**Rattus norvegicus Dhcr24, Delta(24)-sterol reductase**

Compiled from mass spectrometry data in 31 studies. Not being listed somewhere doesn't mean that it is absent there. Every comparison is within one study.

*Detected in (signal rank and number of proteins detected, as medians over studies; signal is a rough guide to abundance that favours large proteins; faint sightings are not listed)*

primary hepatocytes: no. 630 of 2200 (1 study)
Sertoli cells: no. 1200 of 4400 (1 study)
liver: no. 1400 of 3300 (13 studies, middle half 1200 to 1900)
trigeminal ganglion: no. 1900 of 4800 (1 study)
spinal cord: no. 2000 of 4900 (3 studies, 1800 to 3700)
atrial cardiomyocytes: no. 2000 of 4400 (1 study)
INS-1 832/13 cells: no. 2200 of 3200 (1 study)
cultured neuronal cells: no. 3100 of 6300 (1 study)
spermatids: no. 2800 of 4200 (1 study)
spermatocytes: no. 2900 of 4300 (1 study)
primitive heart tube: no. 3900 of 7100 (1 study)
heart primordium: no. 4000 of 7200 (1 study)
bone marrow mesenchymal stromal cells: no. 4100 of 7300 (1 study)
NR8383 cells: no. 3800 of 6000 (1 study)
INS-1E cells: no. 5900 of 10000 (1 study)

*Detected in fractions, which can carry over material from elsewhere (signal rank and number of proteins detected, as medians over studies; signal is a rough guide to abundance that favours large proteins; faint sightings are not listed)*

liver, microsomes: no. 520 of 5400 (1 study)

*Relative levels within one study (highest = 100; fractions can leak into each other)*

fractions of INS-1E cells: membranes 100, whole 35, nucleus 23

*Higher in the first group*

24 h after oleic acid vs before treatment, in lung tissue of rats: 1.6-fold (n=3)
Fbxw7 siRNA knockdown vs non-targeting control siRNA, in rat primary oligodendrocyte precursor cells differentiated into oligodendrocytes in culture for 72 h after siRNA electroporation: 1.4-fold (n=5)

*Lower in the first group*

thapsigargin 200 nM (16 h) vs untreated, in rat INS-1E insulinoma cells: 2.1-fold (n=2)
thapsigargin 200 nM (24 h) vs untreated, in rat INS-1E insulinoma cells: 2.1-fold (n=2)
palmitate 0.4 mM (24 h) vs untreated, in rat INS-1E insulinoma cells: 1.8-fold (n=2)
3 days of differentiation vs undifferentiated myoblasts, in membrane-enriched fraction of rat L6 myoblast cell line differentiated into myotubes: 1.5-fold (n=3)
7-day myotubes vs undifferentiated myoblasts, in membrane-enriched fraction of rat L6 myoblast cell line differentiated into myotubes: 3.7-fold (n=3)

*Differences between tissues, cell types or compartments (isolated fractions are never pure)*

membrane fraction vs total lysate, in Rattus norvegicus INS-1E cells: 2.4-fold higher (n=3)